# Plasmodium falciparum PF3D7_1005600 – DnaJ protein, putative

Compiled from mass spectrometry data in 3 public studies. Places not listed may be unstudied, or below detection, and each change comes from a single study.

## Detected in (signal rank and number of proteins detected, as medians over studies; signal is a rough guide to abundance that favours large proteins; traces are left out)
  gametocytes | no. 1200 of 4300 (1 study)
  cultured cells | no. 2300 of 3800 (2 studies, 2200 to 2400)

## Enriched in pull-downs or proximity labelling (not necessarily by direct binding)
  SPM3-BirA*-GFP pull-down vs parental control pull-down, in streptavidin pull-downs from Plasmodium falciparum 3D7-iGP stage III gametocytes grown in human erythrocytes: 2.2-fold (n=3)